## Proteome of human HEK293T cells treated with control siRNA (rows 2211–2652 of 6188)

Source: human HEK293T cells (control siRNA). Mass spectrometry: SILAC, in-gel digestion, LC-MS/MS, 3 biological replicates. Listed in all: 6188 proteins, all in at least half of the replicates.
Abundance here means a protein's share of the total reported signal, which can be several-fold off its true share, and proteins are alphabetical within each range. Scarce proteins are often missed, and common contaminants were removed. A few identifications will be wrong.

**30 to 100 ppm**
gene,protein_name
AAR2,Protein AAR2 homolog
ACAA1,"3-ketoacyl-CoA thiolase, peroxisomal"
ACOX1,Peroxisomal acyl-coenzyme A oxidase 1
ACSF2,"Medium-chain acyl-CoA ligase ACSF2, mitochondrial"
ACSF3,"Malonate--CoA ligase ACSF3, mitochondrial"
ADI1,Acireductone dioxygenase
ADO,2-aminoethanethiol dioxygenase
AKAP1,"A-kinase anchor protein 1, mitochondrial"
AKAP13,A-kinase anchor protein 13
ALDH1A2,Retinal dehydrogenase 2
ALKBH5,RNA demethylase ALKBH5
AMOT,Angiomotin
ANK3,Ankyrin-3
ANKRD28,Serine/threonine-protein phosphatase 6 regulatory ankyrin repeat subunit A
ANKS1A,Ankyrin repeat and SAM domain-containing protein 1A
ANXA3,Annexin A3
ARHGAP35,Rho GTPase-activating protein 35
ARHGEF1,Rho guanine nucleotide exchange factor 1
ARHGEF11,Rho guanine nucleotide exchange factor 11
ARHGEF7,Rho guanine nucleotide exchange factor 7
ARPC5,Actin-related protein 2/3 complex subunit 5
ASCC1,Activating signal cointegrator 1 complex subunit 1
ASPH,Aspartyl/asparaginyl beta-hydroxylase
ASPSCR1,Tether containing UBX domain for GLUT4
ATG7,Ubiquitin-like modifier-activating enzyme ATG7
ATP1B1,Sodium/potassium-transporting ATPase subunit beta-1
ATP5ME,"ATP synthase F(0) complex subunit e, mitochondrial"
ATP5MK,"ATP synthase F(0) complex subunit k, mitochondrial"
ATP6V0D1,V-type proton ATPase subunit d 1
ATR,Serine/threonine-protein kinase ATR
BCAT1,"Branched-chain-amino-acid aminotransferase, cytosolic"
BCL2L13,Bcl-2-like protein 13
BDH2,Dehydrogenase/reductase SDR family member 6
BPTF,Nucleosome-remodeling factor subunit BPTF
BRCC3,Lys-63-specific deubiquitinase BRCC36
BRD2,Bromodomain-containing protein 2
BRI3BP,BRI3-binding protein
BRK1,Protein BRICK1
BSDC1,BSD domain-containing protein 1
C12orf57,Protein C10
C1orf52,UPF0690 protein C1orf52
CA8,Carbonic anhydrase-related protein
CADM1,Cell adhesion molecule 1
CAPG,Macrophage-capping protein
CARS2,"Probable cysteine--tRNA ligase, mitochondrial"
CASP3,Caspase-3
CBFB,Core-binding factor subunit beta
CBL,E3 ubiquitin-protein ligase CBL
CCDC22,Coiled-coil domain-containing protein 22
CCDC51,Mitochondrial potassium channel
CCDC93,Coiled-coil domain-containing protein 93
CCNA2,Cyclin-A2
CCNK,Cyclin-K
CDC23,Cell division cycle protein 23 homolog
CDC42BPB,Serine/threonine-protein kinase MRCK beta
CDH2,Cadherin-2
CDK12,Cyclin-dependent kinase 12
CDK9,Cyclin-dependent kinase 9
CEP250,Centrosome-associated protein CEP250
CERS2,Ceramide synthase 2
CHCHD3,MICOS complex subunit MIC19
CHEK2,Serine/threonine-protein kinase Chk2
CHID1,Chitinase domain-containing protein 1
CHLSN,Protein cholesin
CIAO1,Probable cytosolic iron-sulfur protein assembly protein CIAO1
CIT,Citron Rho-interacting kinase
CMBL,Carboxymethylenebutenolidase homolog
CNOT2,CCR4-NOT transcription complex subunit 2
CNOT3,CCR4-NOT transcription complex subunit 3
COG1,Conserved oligomeric Golgi complex subunit 1
COG4,Conserved oligomeric Golgi complex subunit 4
COG7,Conserved oligomeric Golgi complex subunit 7
COQ8A,"Atypical kinase COQ8A, mitochondrial"
COQ9,"Ubiquinone biosynthesis protein COQ9, mitochondrial"
CORO1C,Coronin-1C
CPSF2,Cleavage and polyadenylation specificity factor subunit 2
CRABP2,Cellular retinoic acid-binding protein 2
CRLF3,Cytokine receptor-like factor 3
CWC15,Spliceosome-associated protein CWC15 homolog
CWC27,Spliceosome-associated protein CWC27 homolog
CYB5A,Cytochrome b5
DBR1,Lariat debranching enzyme
DDX47,Probable ATP-dependent RNA helicase DDX47
DHCR24,Delta(24)-sterol reductase
DHRS7B,Dehydrogenase/reductase SDR family member 7B
DHX40,Probable ATP-dependent RNA helicase DHX40
DHX8,ATP-dependent RNA helicase DHX8
DLG1,Disks large homolog 1
DNAAF10,Dynein axonemal assembly factor 10
DNAJC10,DnaJ homolog subfamily C member 10
DNAJC19,Mitochondrial import inner membrane translocase subunit TIM14
DOCK1,Dedicator of cytokinesis 1
DPP9,Dipeptidyl peptidase 9
DR1,Protein Dr1
DUS3L,tRNA-dihydrouridine(47) synthase [NAD(P)(+)]-like
DUSP3,Dual specificity protein phosphatase 3
DYNLT1,Dynein light chain Tctex-type 1
EBP,"3-beta-hydroxysteroid-Delta(8),Delta(7)-isomerase"
ECI2,Enoyl-CoA delta isomerase 2
EIF1AD,Probable RNA-binding protein EIF1AD
ELMOD2,ELMO domain-containing protein 2
ELP2,Elongator complex protein 2
EMC2,ER membrane protein complex subunit 2
EMG1,Ribosomal RNA small subunit methyltransferase NEP1
ENOPH1,Enolase-phosphatase E1
ENY2,Transcription and mRNA export factor ENY2
ERLIN1,Erlin-1
EXOC2,Exocyst complex component 2
EXOC3,Exocyst complex component 3
EXOSC7,Exosome complex component RRP42
FAHD1,"Oxaloacetate tautomerase FAHD1, mitochondrial"
FAM98A,Protein FAM98A
FBLN1,Fibulin-1
FBXO22,F-box only protein 22
FECH,"Ferrochelatase, mitochondrial"
FKBP2,Peptidyl-prolyl cis-trans isomerase FKBP2
FNBP4,Formin-binding protein 4
FNDC3A,Fibronectin type-III domain-containing protein 3A
GAA,Lysosomal alpha-glucosidase
GATAD2A,Transcriptional repressor p66-alpha
GBE1,"1,4-alpha-glucan-branching enzyme"
GCDH,"Glutaryl-CoA dehydrogenase, mitochondrial"
GCFC2,Intron Large complex component GCFC2
GEMIN2,Gem-associated protein 2
GET4,Golgi to ER traffic protein 4 homolog
GFUS,GDP-L-fucose synthase
GGA1,ADP-ribosylation factor-binding protein GGA1
GGA3,ADP-ribosylation factor-binding protein GGA3
GGPS1,Geranylgeranyl pyrophosphate synthase
GINS3,DNA replication complex GINS protein PSF3
GINS4,DNA replication complex GINS protein SLD5
GMPPB,Mannose-1-phosphate guanylyltransferase catalytic subunit beta
GMPR2,GMP reductase 2
GNA11,Guanine nucleotide-binding protein subunit alpha-11
GNG5,Guanine nucleotide-binding protein G(I)/G(S)/G(O) subunit gamma-5
GNL2,Nucleolar GTP-binding protein 2
GOLGA5,Golgin subfamily A member 5
GPALPP1,GPALPP motifs-containing protein 1
GPD1L,Glycerol-3-phosphate dehydrogenase 1-like protein
GPT2,Alanine aminotransferase 2
GPX4,Phospholipid hydroperoxide glutathione peroxidase GPX4
GSTZ1,Maleylacetoacetate isomerase
GTF2B,Transcription initiation factor IIB
GTF3C2,General transcription factor 3C polypeptide 2
GTF3C3,General transcription factor 3C polypeptide 3
HDDC3,"Guanosine-3',5'-bis(diphosphate) 3'-pyrophosphohydrolase MESH1"
HEATR6,HEAT repeat-containing protein 6
HEBP1,Heme-binding protein 1
HELLS,Lymphoid-specific helicase
HERC2,E3 ubiquitin-protein ligase HERC2
HGH1,Protein HGH1 homolog
HIRIP3,HIRA-interacting protein 3
HLA-B,"HLA class I histocompatibility antigen, B alpha chain"
HLTF,Helicase-like transcription factor
HMGCL,"Hydroxymethylglutaryl-CoA lyase, mitochondrial"
HMGN5,High mobility group nucleosome-binding domain-containing protein 5
HMMR,Hyaluronan mediated motility receptor
HNRNPUL2,Heterogeneous nuclear ribonucleoprotein U-like protein 2
HP1BP3,Heterochromatin protein 1-binding protein 3
HPF1,Histone PARylation factor 1
HS1BP3,HCLS1-binding protein 3
HSDL1,Inactive hydroxysteroid dehydrogenase-like protein 1
HSP90AB4P,Putative heat shock protein HSP 90-beta 4
IDI1,Isopentenyl-diphosphate Delta-isomerase 1
IFT27,Intraflagellar transport protein 27 homolog
IGBP1,Immunoglobulin-binding protein 1
IKBKE,Inhibitor of nuclear factor kappa-B kinase subunit epsilon
IKBKG,NF-kappa-B essential modulator
INF2,Inverted formin-2
IRAK1,Interleukin-1 receptor-associated kinase 1
IST1,IST1 homolog
ITPA,Inosine triphosphate pyrophosphatase
JUN,Transcription factor Jun
KGD4,Alpha-ketoglutarate dehydrogenase component 4
KIF21A,Kinesin-like protein KIF21A
KIF5C,Kinesin heavy chain isoform 5C
KLC4,Kinesin light chain 4
KYAT3,Kynurenine--oxoglutarate transaminase 3
LAMTOR1,Ragulator complex protein LAMTOR1
LAMTOR3,Ragulator complex protein LAMTOR3
LARP4,La-related protein 4
LIMA1,LIM domain and actin-binding protein 1
LLGL1,Lethal(2) giant larvae protein homolog 1
LMNB1,Lamin-B1
LNPK,Endoplasmic reticulum junction formation protein lunapark
LPCAT1,Lysophosphatidylcholine acyltransferase 1
LSM12,Protein LSM12
LSS,Lanosterol synthase
LUZP1,Leucine zipper protein 1
LYPLA2,Acyl-protein thioesterase 2
MAN2B1,Lysosomal alpha-mannosidase
MAP1A,Microtubule-associated protein 1A
MARK2,Serine/threonine-protein kinase MARK2
MBD3,Methyl-CpG-binding domain protein 3
MCM3AP,Germinal-center associated nuclear protein
METTL13,eEF1A lysine and N-terminal methyltransferase
MFAP1,Microfibrillar-associated protein 1
MICAL3,[F-actin]-monooxygenase MICAL3
MINDY3,Ubiquitin carboxyl-terminal hydrolase MINDY-3
MMAB,Corrinoid adenosyltransferase MMAB
MMTAG2,Multiple myeloma tumor-associated protein 2
MMUT,"Methylmalonyl-CoA mutase, mitochondrial"
MPP1,55 kDa erythrocyte membrane protein
MRPL19,Large ribosomal subunit protein bL19m
MRPL24,Large ribosomal subunit protein uL24m
MRPL3,Large ribosomal subunit protein uL3m
MRPL38,Large ribosomal subunit protein mL38
MRPL4,Large ribosomal subunit protein uL4m
MRPL40,Large ribosomal subunit protein mL40
MRPL43,Large ribosomal subunit protein mL43
MRPL45,Large ribosomal subunit protein mL45
MRPL47,Large ribosomal subunit protein uL29m
MRPL49,Large ribosomal subunit protein mL49
MRPS18B,Small ribosomal subunit protein mS40
MRPS26,Small ribosomal subunit protein mS26
MTHFS,5-formyltetrahydrofolate cyclo-ligase
MTIF2,"Translation initiation factor IF-2, mitochondrial"
MTR,Methionine synthase
MYCBP,c-Myc-binding protein
MYEF2,Myelin expression factor 2
MYO9B,Unconventional myosin-IXb
NAA35,"N-alpha-acetyltransferase 35, NatC auxiliary subunit"
NADK2,"NAD kinase 2, mitochondrial"
NAPG,Gamma-soluble NSF attachment protein
NBN,Nibrin
NCDN,Neurochondrin
NCOR1,Nuclear receptor corepressor 1
NDRG3,Protein NDRG3
NDUFA5,NADH dehydrogenase [ubiquinone] 1 alpha subcomplex subunit 5
NDUFA9,"NADH dehydrogenase [ubiquinone] 1 alpha subcomplex subunit 9, mitochondrial"
NDUFAF2,NADH dehydrogenase [ubiquinone] 1 alpha subcomplex assembly factor 2
NDUFAF4,NADH dehydrogenase [ubiquinone] 1 alpha subcomplex assembly factor 4
NELFE,Negative elongation factor E
NENF,Neudesin
NF1,Neurofibromin
NIT1,Deaminated glutathione amidase
NLE1,Notchless protein homolog 1
NMD3,60S ribosomal export protein NMD3
NOM1,Nucleolar MIF4G domain-containing protein 1
NOP58,Nucleolar protein 58
NQO2,Ribosyldihydronicotinamide dehydrogenase [quinone]
NSUN5,28S rRNA (cytosine-C(5))-methyltransferase
NTMT1,N-terminal Xaa-Pro-Lys N-methyltransferase 1
NUB1,NEDD8 ultimate buster 1
NUCB1,Nucleobindin-1
NXN,Nucleoredoxin
ORC2,Origin recognition complex subunit 2
ORC3,Origin recognition complex subunit 3
OSBPL11,Oxysterol-binding protein-related protein 11
OSBPL9,Oxysterol-binding protein-related protein 9
PAF1,RNA polymerase II-associated factor 1 homolog
PAK1,Serine/threonine-protein kinase PAK 1
PAPSS2,Bifunctional 3'-phosphoadenosine 5'-phosphosulfate synthase 2
PARVA,Alpha-parvin
PATL1,Protein PAT1 homolog 1
PAXBP1,PAX3- and PAX7-binding protein 1
PCF11,Pre-mRNA cleavage complex 2 protein Pcf11
PCYT1A,Choline-phosphate cytidylyltransferase A
PDCD2L,Programmed cell death protein 2-like
PDIA5,Protein disulfide-isomerase A5
PEX14,Peroxisomal membrane protein PEX14
PEX19,Peroxisomal biogenesis factor 19
PFDN6,Prefoldin subunit 6
PHACTR4,Phosphatase and actin regulator 4
PHF5A,PHD finger-like domain-containing protein 5A
PIGT,GPI-anchor transamidase component PIGT
PIK3C2A,Phosphatidylinositol 4-phosphate 3-kinase C2 domain-containing subunit alpha
PIP4K2A,Phosphatidylinositol 5-phosphate 4-kinase type-2 alpha
PIR,Pirin
PITHD1,PITH domain-containing protein 1
PKN1,Serine/threonine-protein kinase N1
PMM2,Phosphomannomutase 2
PMVK,Phosphomevalonate kinase
POLDIP2,Polymerase delta-interacting protein 2
POLE3,DNA polymerase epsilon subunit 3
POLR2H,"DNA-directed RNA polymerases I, II, and III subunit RPABC3"
POM121C,Nuclear envelope pore membrane protein POM 121C
PPIE,Peptidyl-prolyl cis-trans isomerase E
PPP2R1B,Serine/threonine-protein phosphatase 2A 65 kDa regulatory subunit A beta isoform
PPP4R2,Serine/threonine-protein phosphatase 4 regulatory subunit 2
PPT1,Palmitoyl-protein thioesterase 1
PQBP1,Polyglutamine-binding protein 1
PREB,Guanine nucleotide-exchange factor SEC12
PRKRA,Interferon-inducible double-stranded RNA-dependent protein kinase activator A
PRPF39,Pre-mRNA-processing factor 39
PRPS2,Ribose-phosphate pyrophosphokinase 2
PRRC2B,Protein PRRC2B
PRTFDC1,Phosphoribosyltransferase domain-containing protein 1
PSAP,Prosaposin
PSMD9,26S proteasome non-ATPase regulatory subunit 9
PSMG1,Proteasome assembly chaperone 1
PSMG2,Proteasome assembly chaperone 2
PSMG3,Proteasome assembly chaperone 3
PTBP2,Polypyrimidine tract-binding protein 2
PTPRF,Receptor-type tyrosine-protein phosphatase F
PVR,Poliovirus receptor
QPRT,Nicotinate-nucleotide pyrophosphorylase [carboxylating]
RAB11FIP1,Rab11 family-interacting protein 1
RAB13,Ras-related protein Rab-13
RAB5B,Ras-related protein Rab-5B
RAB9A,Ras-related protein Rab-9A
RABEP1,Rab GTPase-binding effector protein 1
RABL6,Rab-like protein 6
RAD51,DNA repair protein RAD51 homolog 1
RAP2A,Ras-related protein Rap-2a
RASA1,Ras GTPase-activating protein 1
RB1,Retinoblastoma-associated protein
RBBP6,E3 ubiquitin-protein ligase RBBP6
RBFOX2,RNA binding protein fox-1 homolog 2
RBM28,RNA-binding protein 28
RBM3,RNA-binding protein 3
RBM34,RNA-binding protein 34
RBM42,RNA-binding protein 42
RBX1,E3 ubiquitin-protein ligase RBX1
RDH14,Retinol dehydrogenase 14
REPS1,RalBP1-associated Eps domain-containing protein 1
RIDA,2-iminobutanoate/2-iminopropanoate deaminase
RING1,E3 ubiquitin-protein ligase RING1
RINT1,RAD50-interacting protein 1
RIOK1,Serine/threonine-protein kinase RIO1
RMDN1,Regulator of microtubule dynamics protein 1
RPAP1,RNA polymerase II-associated protein 1
RPE,Ribulose-phosphate 3-epimerase
RPIA,Ribose-5-phosphate isomerase
RPL22L1,Ribosomal protein eL22-like
RPP40,Ribonuclease P protein subunit p40
RRAGC/RRAGD,Ras-related GTP-binding protein C
RRP15,RRP15-like protein
RTF1,RNA polymerase-associated protein RTF1 homolog
S100A13,Protein S100-A13
SAAL1,Protein SAAL1
SAP130,Histone deacetylase complex subunit SAP130
SAP18,Histone deacetylase complex subunit SAP18
SCAMP2,Secretory carrier-associated membrane protein 2
SCLY,Selenocysteine lyase
SCML2,Sex comb on midleg-like protein 2
SCPEP1,Retinoid-inducible serine carboxypeptidase
SCYL1,N-terminal kinase-like protein
SDF2L1,Stromal cell-derived factor 2-like protein 1
SEC11A,Signal peptidase complex catalytic subunit SEC11A
SEC24A,Protein transport protein Sec24A
SEC24D,Protein transport protein Sec24D
SEPHS2,"Selenide, water dikinase 2"
SETD7,Histone-lysine N-methyltransferase SETD7
SF3B5,Splicing factor 3B subunit 5
SF3B6,Splicing factor 3B subunit 6
SH3BGRL3,SH3 domain-binding glutamic acid-rich-like protein 3
SHPK,Sedoheptulokinase
SLC25A21,Mitochondrial 2-oxodicarboxylate carrier
SLC38A1,Sodium-coupled neutral amino acid symporter 1
SLC38A2,Sodium-coupled neutral amino acid symporter 2
SMAP2,Stromal membrane-associated protein 2
SMC6,Structural maintenance of chromosomes protein 6
SMNDC1,Survival of motor neuron-related-splicing factor 30
SNCA,Alpha-synuclein
SPC24,Kinetochore protein Spc24
SPCS3,Signal peptidase complex subunit 3
SRP19,Signal recognition particle 19 kDa protein
SSR1,Translocon-associated protein subunit alpha
STAT5B/STAT5A,Signal transducer and activator of transcription 5B
STK10,Serine/threonine-protein kinase 10
STK39,STE20/SPS1-related proline-alanine-rich protein kinase
STK4,Serine/threonine-protein kinase 4
STRN3,Striatin-3
STRN4,Striatin-4
STT3B,Dolichyl-diphosphooligosaccharide--protein glycosyltransferase subunit STT3B
STX18,Syntaxin-18
STX4,Syntaxin-4
STX5,Syntaxin-5
STX7,Syntaxin-7
SULT1A1/SULT1A2,Sulfotransferase 1A1
TAB1,TGF-beta-activated kinase 1 and MAP3K7-binding protein 1
TACC3,Transforming acidic coiled-coil-containing protein 3
TBC1D10B,TBC1 domain family member 10B
TBC1D13,TBC1 domain family member 13
TBK1,Serine/threonine-protein kinase TBK1
TBL1XR1,F-box-like/WD repeat-containing protein TBL1XR1
TELO2,Telomere length regulation protein TEL2 homolog
TEX264,Testis-expressed protein 264
TFCP2,Alpha-globin transcription factor CP2
THADA,tRNA (32-2'-O)-methyltransferase regulator THADA
THYN1,Thymocyte nuclear protein 1
TIMELESS,Protein timeless homolog
TLE3,Transducin-like enhancer protein 3
TLK2,Serine/threonine-protein kinase tousled-like 2
TM9SF2,Transmembrane 9 superfamily member 2
TM9SF4,Transmembrane 9 superfamily member 4
TMA7,Translation machinery-associated protein 7
TMED1,Transmembrane emp24 domain-containing protein 1
TMED5,Transmembrane emp24 domain-containing protein 5
TMEM109,Voltage-gated monoatomic cation channel TMEM109
TMEM14C,Transmembrane protein 14C
TMEM205,Transmembrane protein 205
TMTC3,Protein O-mannosyl-transferase TMTC3
TNPO2,Transportin-2
TOM1,Target of Myb1 membrane trafficking protein
TOR1AIP2,Torsin-1A-interacting protein 2
TP53BP2,Apoptosis-stimulating of p53 protein 2
TP53I3,Quinone oxidoreductase PIG3
TPD52,Tumor protein D52
TRAPPC11,Trafficking protein particle complex subunit 11
TRAPPC3,Trafficking protein particle complex subunit 3
TRIP6,Thyroid receptor-interacting protein 6
TRMT5,tRNA (guanine(37)-N(1))-methyltransferase
TSC2,Tuberin
TSG101,Tumor susceptibility gene 101 protein
TTF2,Transcription termination factor 2
TUBB2A,Tubulin beta-2A chain
TUBGCP3,Gamma-tubulin complex component 3
UBE2D3,Ubiquitin-conjugating enzyme E2 D3
UBE2Q1,Ubiquitin-conjugating enzyme E2 Q1
UBE2S,Ubiquitin-conjugating enzyme E2 S
UBE3A,Ubiquitin-protein ligase E3A
UBR1,E3 ubiquitin-protein ligase UBR1
UBR7,Putative E3 ubiquitin-protein ligase UBR7
UBXN4,UBX domain-containing protein 4
UCK2,Uridine-cytidine kinase 2
UFC1,Ubiquitin-fold modifier-conjugating enzyme 1
UGT8,2-hydroxyacylsphingosine 1-beta-galactosyltransferase
USP34,Ubiquitin carboxyl-terminal hydrolase 34
VASP,Vasodilator-stimulated phosphoprotein
VDAC3,Non-selective voltage-gated ion channel VDAC3
VIRMA,Protein virilizer homolog
VPS35L,VPS35 endosomal protein-sorting factor-like
VPS36,Vacuolar protein-sorting-associated protein 36
VPS45,Vacuolar protein sorting-associated protein 45
VPS52,Vacuolar protein sorting-associated protein 52 homolog
VWA8,von Willebrand factor A domain-containing protein 8
WASH3P/WASH2P/WASHC1,Putative WAS protein family homolog 3
WASL,Actin nucleation-promoting factor WASL
XPNPEP3,Xaa-Pro aminopeptidase 3
XYLB,Xylulose kinase
YAP1,Transcriptional coactivator YAP1
YTHDF1,YTH domain-containing family protein 1
ZFYVE16,Zinc finger FYVE domain-containing protein 16
ZMYM4,Zinc finger MYM-type protein 4
ZMYND8,MYND-type zinc finger-containing chromatin reader ZMYND8
ZNF326,DBIRD complex subunit ZNF326
ZNF503,Zinc finger protein 503
ZNF598,E3 ubiquitin-protein ligase ZNF598
ZNF622,Cytoplasmic 60S subunit biogenesis factor ZNF622
ZZEF1,Zinc finger ZZ-type and EF-hand domain-containing protein 1